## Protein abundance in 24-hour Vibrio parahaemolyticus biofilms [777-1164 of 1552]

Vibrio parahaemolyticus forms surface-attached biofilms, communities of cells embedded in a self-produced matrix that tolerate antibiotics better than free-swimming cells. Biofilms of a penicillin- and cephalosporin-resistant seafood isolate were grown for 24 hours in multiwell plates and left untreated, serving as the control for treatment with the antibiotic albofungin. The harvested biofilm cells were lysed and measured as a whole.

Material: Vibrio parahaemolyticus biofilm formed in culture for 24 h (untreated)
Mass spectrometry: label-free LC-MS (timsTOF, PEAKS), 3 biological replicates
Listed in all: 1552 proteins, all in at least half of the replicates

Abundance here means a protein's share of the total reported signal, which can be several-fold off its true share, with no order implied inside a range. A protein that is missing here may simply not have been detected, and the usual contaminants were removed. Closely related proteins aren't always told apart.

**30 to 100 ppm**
Id,Description
apt,adenine phosphoribosyltransferase
aroB,3-dehydroquinate synthase
cadB,cadaverine/lysine antiporter
coaBC,bifunctional phosphopantothenoylcysteine decarboxylase/phosphopantothenate--cysteine ligase CoaBC
cysE,serine O-acetyltransferase
cysQ,3'(2') 5'-bisphosphate nucleotidase CysQ
dapE,succinyl-diaminopimelate desuccinylase
dnaG,DNA primase
epmA,elongation factor P--(R)-beta-lysine ligase
fadR,fatty acid metabolism transcriptional regulator FadR
fldB,flavodoxin FldB
flhF,flagellar biosynthesis protein FlhF
fliG,flagellar motor switch protein FliG
fliM,flagellar motor switch protein FliM
folE,GTP cyclohydrolase I FolE
ftnA,non-heme ferritin
gmhB,D-glycero-beta-D-manno-heptose 1 7-bisphosphate 7-phosphatase
gppA,guanosine-5'-triphosphate 3'-diphosphate diphosphatase
greB,transcription elongation factor GreB
hemA,glutamyl-tRNA reductase
hemC,hydroxymethylbilane synthase
hscB,co-chaperone HscB
ispH,4-hydroxy-3-methylbut-2-enyl diphosphate reductase
lptB,LPS export ABC transporter ATP-binding protein
lptD,LPS assembly protein LptD
lpxB,lipid-A-disaccharide synthase
menC,o-succinylbenzoate synthase
minC,septum site-determining protein MinC
mpl,UDP-N-acetylmuramate:L-alanyl-gamma-D-glutamyl-meso-diaminopimelate ligase
murC,UDP-N-acetylmuramate--L-alanine ligase
murD,UDP-N-acetylmuramoyl-L-alanine--D-glutamate ligase
murE,UDP-N-acetylmuramoyl-L-alanyl-D-glutamate--2 6-diaminopimelate ligase
nrdR,transcriptional regulator NrdR
nudC,NAD(+) diphosphatase
nudF,ADP-ribose diphosphatase
NZ_MQUE01000001.1_prot_WP_005377584.1_10,DUF2960 domain-containing protein
NZ_MQUE01000001.1_prot_WP_005483427.1_66,porin family protein
NZ_MQUE01000001.1_prot_WP_025550837.1_30,hypothetical protein
NZ_MQUE01000001.1_prot_WP_029804056.1_11,4Fe-4S dicluster domain-containing protein
NZ_MQUE01000002.1_prot_WP_029804540.1_17,FAD-dependent 2-octaprenylphenol hydroxylase
NZ_MQUE01000003.1_prot_3262,GntR family transcriptional regulator
NZ_MQUE01000003.1_prot_WP_005456210.1_35,PrkA family serine protein kinase
NZ_MQUE01000003.1_prot_WP_021449582.1_36,DUF1244 domain-containing protein
NZ_MQUE01000003.1_prot_WP_021449627.1_36,HIT domain-containing protein
NZ_MQUE01000003.1_prot_WP_029805350.1_33,DUF3334 family protein
NZ_MQUE01000004.1_prot_WP_005381269.1_40,chemotaxis protein CheX
NZ_MQUE01000007.1_prot_WP_020839966.1_44,FdtA/QdtA family cupin domain-containing protein
NZ_MQUE01000008.1_prot_WP_029803908.1_45,flagellar hook-length control protein FliK
NZ_MQUE01000008.1_prot_WP_029806090.1_45,elongation factor P hydroxylase
NZ_MQUE01000014.1_prot_WP_005458175.1_58,phosphoheptose isomerase
NZ_MQUE01000014.1_prot_WP_005460312.1_68,outer membrane protein assembly factor BamD
NZ_MQUE01000014.1_prot_WP_005461077.1_66,metalloregulator ArsR/SmtB family transcription factor
NZ_MQUE01000014.1_prot_WP_020904298.1_46,peptidoglycan-binding protein LysM
NZ_MQUE01000014.1_prot_WP_021454067.1_49,TAXI family TRAP transporter solute-binding subunit
NZ_MQUE01000014.1_prot_WP_025591765.1_58,BON domain-containing protein
NZ_MQUE01000014.1_prot_WP_029803668.1_41,polysaccharide biosynthesis protein
NZ_MQUE01000015.1_prot_WP_005455347.1_79,SPOR domain-containing protein
NZ_MQUE01000015.1_prot_WP_029804951.1_76,M48 family metallopeptidase
NZ_MQUE01000016.1_prot_WP_005462833.1_93,cytochrome b562
NZ_MQUE01000016.1_prot_WP_005462904.1_89,N-acetyltransferase
NZ_MQUE01000016.1_prot_WP_005464962.1_11,S-(hydroxymethyl)glutathione dehydrogenase/class III alcohol dehydrogenase
NZ_MQUE01000016.1_prot_WP_005467523.1_11,1-pyrroline-5-carboxylate dehydrogenase
NZ_MQUE01000016.1_prot_WP_005480123.1_10,glycogen/starch/alpha-glucan phosphorylase
NZ_MQUE01000016.1_prot_WP_005500162.1_11,EAL domain-containing protein
NZ_MQUE01000016.1_prot_WP_015313668.1_10,methyl-accepting chemotaxis protein
NZ_MQUE01000017.1_prot_WP_005460098.1_14,VOC family protein
NZ_MQUE01000017.1_prot_WP_029862075.1_13,sigma-54 dependent transcriptional regulator
NZ_MQUE01000019.1_prot_WP_025622772.1_16,phosphoethanolamine--lipid A transferase
NZ_MQUE01000019.1_prot_WP_029806563.1_16,MarR family transcriptional regulator
NZ_MQUE01000020.1_prot_WP_005482748.1_24,IclR family transcriptional regulator
NZ_MQUE01000020.1_prot_WP_021821296.1_21,OsmC family protein
NZ_MQUE01000020.1_prot_WP_025605095.1_20,oligopeptidase B
NZ_MQUE01000020.1_prot_WP_029805090.1_26,chemotaxis protein
NZ_MQUE01000022.1_prot_WP_025506934.1_26,LysR family transcriptional regulator
NZ_MQUE01000022.1_prot_WP_029805847.1_28,aldo/keto reductase family oxidoreductase
NZ_MQUE01000027.1_prot_WP_005497574.1_31,Rsd/AlgQ family anti-sigma factor
NZ_MQUE01000032.1_prot_WP_005458453.1_38,ParA family protein
NZ_MQUE01000032.1_prot_WP_005497426.1_37,sporulation protein
pncB,nicotinate phosphoribosyltransferase
pspB,envelope stress response membrane protein PspB
pyrE,orotate phosphoribosyltransferase
rimM,ribosome maturation factor RimM
rlmE,23S rRNA (uridine(2552)-2'-O)-methyltransferase RlmE
rodZ,cytoskeleton protein RodZ
rsxG,electron transport complex subunit RsxG
secF,protein translocase subunit SecF
sucD,succinate--CoA ligase subunit alpha
tatB,Sec-independent protein translocase protein TatB
tet(34),oxytetracycline resistance phosphoribosyltransferase domain-containing protein Tet(34)
tldD,metalloprotease TldD
torD,molecular chaperone TorD
toxR,transcriptional regulator ToxR
trxC,thioredoxin TrxC
ybgF,tol-pal system protein YbgF
ycfP,alpha/beta hydrolase YcfP
ygfZ,tRNA-modifying protein YgfZ
yihI,Der GTPase-activating protein YihI

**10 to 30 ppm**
Id,Description
alr,alanine racemase
arcB,aerobic respiration two-component sensor histidine kinase ArcB
aroE,shikimate dehydrogenase
aroG,3-deoxy-7-phosphoheptulonate synthase AroG
ascB,6-phospho-beta-glucosidase
asnB,asparagine synthase B
bamB,outer membrane protein assembly factor BamB
bamE,outer membrane protein assembly factor BamE
bcp,thioredoxin-dependent thiol peroxidase
cadC,lysine decarboxylation/transport transcriptional activator CadC
ccmE,cytochrome c maturation protein CcmE
clcA,H(+)/Cl(-) exchange transporter ClcA
coaA,type I pantothenate kinase
coaE,dephospho-CoA kinase
corC,CNNM family magnesium/cobalt transport protein CorC
cosR,MarR family transcriptional regulator CosR
cpdA,3' 5'-cyclic-AMP phosphodiesterase
cra,catabolite repressor/activator
cydC,cysteine/glutathione ABC transporter ATP-binding protein/permease CydC
cydD,cysteine/glutathione ABC transporter permease/ATP-binding protein CydD
cyoB,cytochrome o ubiquinol oxidase subunit I
cysB,HTH-type transcriptional regulator CysB
dmsB,dimethylsulfoxide reductase subunit B
dnaE,DNA polymerase III subunit alpha
dnaX,DNA polymerase III subunit gamma/tau
dtd,D-aminoacyl-tRNA deacylase
fadD,long-chain-fatty-acid--CoA ligase FadD
fbp,class 1 fructose-bisphosphatase
fdh3B,formate dehydrogenase FDH3 subunit beta
fis,DNA-binding transcriptional regulator Fis
flgP,flagellar assembly lipoprotein FlgP
fliS,flagellar export chaperone FliS
folA,type 3 dihydrofolate reductase
folP,dihydropteroate synthase
frsA,esterase FrsA
fruA,PTS fructose transporter subunit IIBC
ftsE,cell division ATP-binding protein FtsE
gloB,hydroxyacylglutathione hydrolase
gspE,type II secretion system ATPase GspE
hcp,hydroxylamine reductase
hemG,menaquinone-dependent protoporphyrinogen IX dehydrogenase
hflD,high frequency lysogenization protein HflD
hflX,
hfq,RNA chaperone Hfq
hisC,histidinol-phosphate transaminase
hisF,imidazole glycerol phosphate synthase subunit HisF
hisIE,bifunctional phosphoribosyl-AMP cyclohydrolase/phosphoribosyl-ATP diphosphatase HisIE
hmpA,NO-inducible flavohemoprotein
hpf,ribosome hibernation promoting factor
hslR,ribosome-associated heat shock protein Hsp15
ihfB,integration host factor subunit beta
ilvA,threonine ammonia-lyase biosynthetic
ispA,(2E 6E)-farnesyl diphosphate synthase
leuD,3-isopropylmalate dehydratase small subunit
lexA,transcriptional repressor LexA
lipB,lipoyl(octanoyl) transferase LipB
lpxM,lauroyl-Kdo(2)-lipid IV(A) myristoyltransferase
lysC,lysine-sensitive aspartokinase 3
malT,HTH-type transcriptional regulator MalT
mgtE,magnesium transporter
minE,cell division topological specificity factor MinE
mlaF,phospholipid ABC transporter ATP-binding protein MlaF
moaC,cyclic pyranopterin monophosphate synthase MoaC
moaE,molybdopterin synthase catalytic subunit MoaE
modA,molybdate ABC transporter substrate-binding protein
mshL,pilus (MSHA type) biogenesis protein MshL
msrB,peptide-methionine (R)-S-oxide reductase MsrB
murB,UDP-N-acetylmuramate dehydrogenase
murQ,N-acetylmuramic acid 6-phosphate etherase
nadA,quinolinate synthase NadA
nfo,deoxyribonuclease IV
nrdG,anaerobic ribonucleoside-triphosphate reductase-activating protein
NZ_MQUE01000001.1_prot_WP_005377396.1_19,TusE/DsrC/DsvC family sulfur relay protein
NZ_MQUE01000001.1_prot_WP_005396179.1_11,formate dehydrogenase accessory sulfurtransferase FdhD
NZ_MQUE01000001.1_prot_WP_005457383.1_14,hypothetical protein
NZ_MQUE01000001.1_prot_WP_005457395.1_13,hypothetical protein
NZ_MQUE01000001.1_prot_WP_005494983.1_15,DUF3634 family protein
NZ_MQUE01000001.1_prot_WP_005495162.1_43,hypothetical protein
NZ_MQUE01000001.1_prot_WP_021822766.1_48,DNA-3-methyladenine glycosylase I
NZ_MQUE01000001.1_prot_WP_025545521.1_11,sigma-54 dependent transcriptional regulator
NZ_MQUE01000002.1_prot_WP_005456088.1_18,U32 family peptidase
NZ_MQUE01000002.1_prot_WP_005457285.1_17,YecA family protein
NZ_MQUE01000002.1_prot_WP_005461253.1_18,AI-2E family transporter
NZ_MQUE01000002.1_prot_WP_015297176.1_19,methyltransferase
NZ_MQUE01000002.1_prot_WP_023585651.1_17,oxidative stress defense protein
NZ_MQUE01000002.1_prot_WP_029795537.1_20,tellurite resistance TerB family protein
NZ_MQUE01000002.1_prot_WP_029803848.1_20,DUF3461 family protein
NZ_MQUE01000002.1_prot_WP_029804973.1_17,protein-L-isoaspartate(D-aspartate) O-methyltransferase
NZ_MQUE01000002.1_prot_WP_029805373.1_19,DUF3413 domain-containing protein
NZ_MQUE01000002.1_prot_WP_029805516.1_18,N-acetyltransferase
NZ_MQUE01000003.1_prot_WP_005378451.1_35,Trm112 family protein
NZ_MQUE01000003.1_prot_WP_005450744.1_34,thymidine kinase
NZ_MQUE01000003.1_prot_WP_005455487.1_37,citrate synthase
NZ_MQUE01000003.1_prot_WP_005456899.1_36,WHG domain-containing protein
NZ_MQUE01000003.1_prot_WP_005456922.1_36,pyridoxal phosphate-dependent aminotransferase
NZ_MQUE01000003.1_prot_WP_005457212.1_35,ATP-dependent zinc protease
NZ_MQUE01000003.1_prot_WP_005457487.1_36,phosphopantetheine-binding protein
NZ_MQUE01000003.1_prot_WP_005459911.1_34,hypothetical protein
NZ_MQUE01000003.1_prot_WP_005462432.1_34,TIGR02647 family protein
NZ_MQUE01000003.1_prot_WP_005462644.1_33,DUF2786 domain-containing protein
NZ_MQUE01000003.1_prot_WP_005478918.1_33,response regulator transcription factor
NZ_MQUE01000003.1_prot_WP_005478953.1_35,YciN family protein
NZ_MQUE01000003.1_prot_WP_005481800.1_35,lipid A deacylase LpxR family protein
NZ_MQUE01000003.1_prot_WP_005481901.1_35,flagellar sheath protein A
NZ_MQUE01000003.1_prot_WP_005483552.1_33,aspartate:alanine antiporter
NZ_MQUE01000003.1_prot_WP_005495942.1_36,RNA methyltransferase
NZ_MQUE01000003.1_prot_WP_005495951.1_36,porin family protein
NZ_MQUE01000003.1_prot_WP_015296392.1_37,alpha/beta fold hydrolase
NZ_MQUE01000003.1_prot_WP_017448746.1_37,Nif3-like dinuclear metal center hexameric protein
NZ_MQUE01000003.1_prot_WP_021449347.1_35,peptidoglycan binding protein CsiV
NZ_MQUE01000003.1_prot_WP_021454305.1_36,DEAD/DEAH box helicase
NZ_MQUE01000003.1_prot_WP_025503107.1_35,pseudouridine synthase
NZ_MQUE01000003.1_prot_WP_029804005.1_32,S41 family peptidase
NZ_MQUE01000003.1_prot_WP_029804017.1_32,nucleoside triphosphate pyrophosphohydrolase family protein
NZ_MQUE01000003.1_prot_WP_029804345.1_32,HD-GYP domain-containing protein
NZ_MQUE01000003.1_prot_WP_029804351.1_36,TrkA family potassium uptake protein
NZ_MQUE01000003.1_prot_WP_029805446.1_34,tRNA isopentenyl-2-thiomethyl-A-37 hydroxylase MiaE
NZ_MQUE01000003.1_prot_WP_029805556.1_33,DUF945 family protein
NZ_MQUE01000003.1_prot_WP_029805929.1_34,DNA translocase FtsK
NZ_MQUE01000003.1_prot_WP_029806800.1_33,DUF2797 domain-containing protein
NZ_MQUE01000003.1_prot_WP_029845783.1_34,cystathionine beta-lyase
NZ_MQUE01000003.1_prot_WP_029846453.1_34,YecA family protein
NZ_MQUE01000003.1_prot_WP_041954079.1_36,deoxyguanosinetriphosphate triphosphohydrolase family protein
NZ_MQUE01000004.1_prot_WP_025532850.1_40,AAA family ATPase
NZ_MQUE01000006.1_prot_WP_005456306.1_42,GspE/PulE family protein
NZ_MQUE01000006.1_prot_WP_005484866.1_42,RNA polymerase factor sigma-54
NZ_MQUE01000006.1_prot_WP_015297341.1_42,alanine--glyoxylate aminotransferase family protein
NZ_MQUE01000006.1_prot_WP_020841345.1_41,sodium:proton antiporter
NZ_MQUE01000007.1_prot_WP_005456791.1_43,bifunctional GNAT family N-acetyltransferase/hotdog fold thioesterase
NZ_MQUE01000007.1_prot_WP_005456820.1_43,DUF2959 domain-containing protein
NZ_MQUE01000007.1_prot_WP_005456843.1_43,DUF2489 domain-containing protein
NZ_MQUE01000007.1_prot_WP_005487525.1_43,TetR/AcrR family transcriptional regulator
NZ_MQUE01000007.1_prot_WP_020839971.1_44,hypothetical protein
NZ_MQUE01000007.1_prot_WP_021453525.1_44,LpxL/LpxP family Kdo(2)-lipid IV(A) lauroyl/palmitoleoyl acyltransferasee
NZ_MQUE01000007.1_prot_WP_021822329.1_43,HAD family hydrolase
NZ_MQUE01000007.1_prot_WP_029804595.1_44,3-deoxy-D-manno-octulosonic acid kinase
NZ_MQUE01000007.1_prot_WP_077345714.1_44,glycosyltransferase
NZ_MQUE01000008.1_prot_WP_005457698.1_45,MinD/ParA family protein
NZ_MQUE01000008.1_prot_WP_005457723.1_45,DsbE family thiol:disulfide interchange protein
NZ_MQUE01000008.1_prot_WP_005457737.1_45,cytochrome c-type biogenesis protein CcmH
NZ_MQUE01000008.1_prot_WP_005479466.1_45,ParA family protein
NZ_MQUE01000008.1_prot_WP_005481102.1_45,sigma-54 dependent transcriptional regulator
NZ_MQUE01000008.1_prot_WP_025505995.1_45,DUF2802 domain-containing protein
NZ_MQUE01000008.1_prot_WP_029803906.1_45,sigma-54 dependent transcriptional regulator
NZ_MQUE01000008.1_prot_WP_047022970.1_45,
NZ_MQUE01000014.1_prot_WP_005480580.1_52,acetolactate synthase 3 large subunit
NZ_MQUE01000014.1_prot_WP_005489530.1_48,autotransporter assembly complex protein TamA
NZ_MQUE01000014.1_prot_WP_015296247.1_62,hypothetical protein
NZ_MQUE01000014.1_prot_WP_017449477.1_65,flavohemoglobin expression-modulating QEGLA motif protein
NZ_MQUE01000014.1_prot_WP_025516586.1_65,NADP(H)-dependent aldo-keto reductase
NZ_MQUE01000014.1_prot_WP_029804465.1_48,translocation/assembly module TamB
NZ_MQUE01000014.1_prot_WP_029805316.1_55,alpha/beta hydrolase
NZ_MQUE01000015.1_prot_WP_005454291.1_72,RNA-binding S4 domain-containing protein
NZ_MQUE01000015.1_prot_WP_005460944.1_81,hypothetical protein
NZ_MQUE01000015.1_prot_WP_005460961.1_83,LysR family transcriptional regulator
NZ_MQUE01000015.1_prot_WP_005478453.1_71,serine hydroxymethyltransferase
NZ_MQUE01000015.1_prot_WP_005498926.1_84,ketoacyl-ACP synthase III
NZ_MQUE01000015.1_prot_WP_029804417.1_78,FAD-dependent oxidoreductase
NZ_MQUE01000015.1_prot_WP_029804841.1_76,bifunctional metallophosphatase/5'-nucleotidase
NZ_MQUE01000015.1_prot_WP_029804889.1_74,formate--tetrahydrofolate ligase
NZ_MQUE01000015.1_prot_WP_029806098.1_81,cobyric acid synthase
NZ_MQUE01000015.1_prot_WP_029806888.1_85,formate/nitrite transporter family protein
NZ_MQUE01000016.1_prot_WP_005460834.1_12,bifunctional 4-hydroxy-2-oxoglutarate aldolase/2-dehydro-3-deoxy-phosphogluconate aldolase
NZ_MQUE01000016.1_prot_WP_005464903.1_11,LysR family transcriptional regulator
NZ_MQUE01000016.1_prot_WP_005499881.1_96,PH domain-containing protein
NZ_MQUE01000016.1_prot_WP_020838338.1_11,DUF3346 domain-containing protein
NZ_MQUE01000016.1_prot_WP_021450418.1_11,hypothetical protein
NZ_MQUE01000016.1_prot_WP_029845723.1_87,methyl-accepting chemotaxis protein
NZ_MQUE01000017.1_prot_WP_005481648.1_12,YciI family protein
NZ_MQUE01000017.1_prot_WP_005483182.1_12,transcriptional regulator
NZ_MQUE01000017.1_prot_WP_005494500.1_13,YvcK family protein
NZ_MQUE01000017.1_prot_WP_015296982.1_12,GspS/AspS pilotin family protein
NZ_MQUE01000017.1_prot_WP_020838711.1_13,SulP family inorganic anion transporter
NZ_MQUE01000017.1_prot_WP_021823170.1_13,YchF/TatD family DNA exonuclease
NZ_MQUE01000017.1_prot_WP_025554065.1_13,ABC-type transport auxiliary lipoprotein family protein
NZ_MQUE01000017.1_prot_WP_029804650.1_14,methyl-accepting chemotaxis protein
NZ_MQUE01000018.1_prot_WP_005458294.1_15,SlyX family protein
NZ_MQUE01000018.1_prot_WP_021823193.1_15,aminodeoxychorismate/anthranilate synthase component II
NZ_MQUE01000018.1_prot_WP_023583858.1_15,methyl-accepting chemotaxis protein
NZ_MQUE01000018.1_prot_WP_029805075.1_14,acetyltransferase
NZ_MQUE01000018.1_prot_WP_029846753.1_15,N-acetylmuramoyl-L-alanine amidase
NZ_MQUE01000019.1_prot_WP_023585604.1_16,dihydrofolate reductase family protein
NZ_MQUE01000019.1_prot_WP_025788336.1_16,isoamylase early set domain-containing protein
NZ_MQUE01000020.1_prot_WP_005454351.1_25,methylglyoxal synthase
NZ_MQUE01000020.1_prot_WP_005463954.1_22,DeoR/GlpR family DNA-binding transcription regulator
NZ_MQUE01000020.1_prot_WP_005463968.1_21,PTS sugar transporter subunit IIB
NZ_MQUE01000020.1_prot_WP_005464022.1_21,NUDIX domain-containing protein
NZ_MQUE01000020.1_prot_WP_005479777.1_22,glycine zipper 2TM domain-containing protein
NZ_MQUE01000020.1_prot_WP_005482658.1_24,thiol:disulfide interchange protein DsbA/DsbL
NZ_MQUE01000020.1_prot_WP_005482688.1_24,hypothetical protein
NZ_MQUE01000020.1_prot_WP_005484332.1_21,NupC/NupG family nucleoside CNT transporter
NZ_MQUE01000020.1_prot_WP_020835039.1_24,hypothetical protein
NZ_MQUE01000020.1_prot_WP_021452487.1_23,hypothetical protein
NZ_MQUE01000020.1_prot_WP_021821404.1_23,PLP-dependent aminotransferase family protein
NZ_MQUE01000020.1_prot_WP_025533645.1_23,DUF808 domain-containing protein
NZ_MQUE01000020.1_prot_WP_025580229.1_23,M14 family metallocarboxypeptidase
NZ_MQUE01000020.1_prot_WP_029803829.1_25,DOPA 4 5-dioxygenase family protein
NZ_MQUE01000020.1_prot_WP_029804480.1_20,L-lactate dehydrogenase
NZ_MQUE01000020.1_prot_WP_029804659.1_22,GFA family protein
NZ_MQUE01000020.1_prot_WP_029804985.1_21,porin family protein
NZ_MQUE01000020.1_prot_WP_029806353.1_26,hypothetical protein
NZ_MQUE01000022.1_prot_WP_005463697.1_27,5'-methylthioadenosine/adenosylhomocysteine nucleosidase
NZ_MQUE01000022.1_prot_WP_005463775.1_27,TetR/AcrR family transcriptional regulator
NZ_MQUE01000022.1_prot_WP_029804560.1_27,SMC family ATPase
NZ_MQUE01000022.1_prot_WP_029805849.1_28,response regulator
NZ_MQUE01000022.1_prot_WP_029805923.1_26,DUF3763 domain-containing protein
NZ_MQUE01000023.1_prot_WP_005381641.1_29,SRPBCC family protein
NZ_MQUE01000023.1_prot_WP_005454505.1_29,zinc ribbon-containing protein
NZ_MQUE01000023.1_prot_WP_005456005.1_29,RnfH family protein
NZ_MQUE01000023.1_prot_WP_005483015.1_30,DUF1904 domain-containing protein
NZ_MQUE01000023.1_prot_WP_005490463.1_29,2-octaprenyl-3-methyl-6-methoxy-1 4-benzoquinol hydroxylase
NZ_MQUE01000023.1_prot_WP_029846757.1_28,TraB/GumN family protein
NZ_MQUE01000024.1_prot_WP_005458833.1_31,DUF2947 domain-containing protein
NZ_MQUE01000024.1_prot_WP_021453018.1_31,YcjX family protein
NZ_MQUE01000024.1_prot_WP_029805498.1_31,YcjF family protein
NZ_MQUE01000028.1_prot_WP_005458563.1_31,hypothetical protein
NZ_MQUE01000032.1_prot_WP_020904430.1_37,serine/threonine protein kinase
NZ_MQUE01000034.1_prot_WP_005462979.1_39,chromosome segregation ATPase
NZ_MQUE01000034.1_prot_WP_005463052.1_38,NAD(P)-dependent oxidoreductase
NZ_MQUE01000034.1_prot_WP_029803897.1_39,methyl-accepting chemotaxis protein
NZ_MQUE01000035.1_prot_3958,phosphatase
NZ_MQUE01000035.1_prot_WP_005459102.1_39,ArsJ-associated glyceraldehyde-3-phosphate dehydrogenase
NZ_MQUE01000035.1_prot_WP_024700463.1_39,hypothetical protein
NZ_MQUE01000042.1_prot_WP_005460845.1_41,Rho-binding antiterminator
NZ_MQUE01000042.1_prot_WP_017447009.1_40,TldD/PmbA family protein
NZ_MQUE01000042.1_prot_WP_025556317.1_41,M3 family metallopeptidase
NZ_MQUE01000042.1_prot_WP_025588940.1_41,VOC family protein
NZ_MQUE01000044.1_prot_WP_005461712.1_41,type IV pilus twitching motility protein PilT
NZ_MQUE01000044.1_prot_WP_021454419.1_41,PilT/PilU family type 4a pilus ATPase
NZ_MQUE01000044.1_prot_WP_021822221.1_41,XTP/dITP diphosphatase
NZ_MQUE01000044.1_prot_WP_025796429.1_41,YggT family protein
NZ_MQUE01000044.1_prot_WP_029806931.1_41,NAD-dependent succinate-semialdehyde dehydrogenase
oadA,sodium-extruding oxaloacetate decarboxylase subunit alpha
orn,oligoribonuclease
pabB,aminodeoxychorismate synthase component I
pdhR,pyruvate dehydrogenase complex transcriptional repressor PdhR
pfkB,1-phosphofructokinase
pgl,6-phosphogluconolactonase
pgsA,CDP-diacylglycerol--glycerol-3-phosphate 3-phosphatidyltransferase
phoU,phosphate signaling complex protein PhoU
potB,spermidine/putrescine ABC transporter permease PotB
prmB,50S ribosomal protein L3 N(5)-glutamine methyltransferase
prmC,peptide chain release factor N(5)-glutamine methyltransferase
purN,phosphoribosylglycinamide formyltransferase
pyk,pyruvate kinase
pyrF,orotidine-5'-phosphate decarboxylase
queC,7-cyano-7-deazaguanine synthase QueC
radA,DNA repair protein RadA
rapZ,RNase adapter RapZ
recC,exodeoxyribonuclease V subunit gamma
rfaH,transcription/translation regulatory transformer protein RfaH
rlmD,23S rRNA (uracil(1939)-C(5))-methyltransferase RlmD
rlmH,23S rRNA (pseudouridine(1915)-N(3))-methyltransferase RlmH
rlmM,23S rRNA (cytidine(2498)-2'-O)-methyltransferase RlmM
rluF,23S rRNA pseudouridine(2604) synthase RluF
rmuC,DNA recombination protein RmuC
rnd,ribonuclease D
rnpA,ribonuclease P protein component
rpe,ribulose-phosphate 3-epimerase
rpoE,RNA polymerase sigma factor RpoE
rsgA,small ribosomal subunit biogenesis GTPase RsgA
rsmC,16S rRNA (guanine(1207)-N(2))-methyltransferase RsmC
rsmF,16S rRNA (cytosine(1407)-C(5))-methyltransferase RsmF
rsmH,16S rRNA (cytosine(1402)-N(4))-methyltransferase RsmH
rsuA,16S rRNA pseudouridine(516) synthase RsuA
rsxB,electron transport complex subunit RsxB
ruvB,Holliday junction branch migration DNA helicase RuvB
serB,phosphoserine phosphatase
sspB,ClpXP protease specificity-enhancing factor
surE,5'/3'-nucleotidase SurE
thrB,homoserine kinase
tolQ,protein TolQ
torC,pentaheme c-type cytochrome TorC
toxS,transmembrane regulator ToxS
treR,trehalose operon repressor TreR
trkA,Trk system potassium transporter TrkA
trmA,tRNA (uridine(54)-C5)-methyltransferase TrmA
trmJ,tRNA (cytosine(32)/uridine(32)-2'-O)-methyltransferase TrmJ
trmY,tRNA (pseudouridine(54)-N(1))-methyltransferase TrmY
trpR,trp operon repressor
ttcA,tRNA 2-thiocytidine(32) synthetase TtcA
tusA,sulfurtransferase TusA
tyrA,bifunctional chorismate mutase/prephenate dehydrogenase
tyrR,transcriptional regulator TyrR
vmeA,multidrug efflux RND transporter periplasmic adaptor subunit VmeA
vmeB,multidrug efflux RND transporter permease subunit VmeB
waaF,lipopolysaccharide heptosyltransferase II
yciH,stress response translation initiation inhibitor YciH
yfcE,phosphodiesterase
yjjG,pyrimidine 5'-nucleotidase
zapD,cell division protein ZapD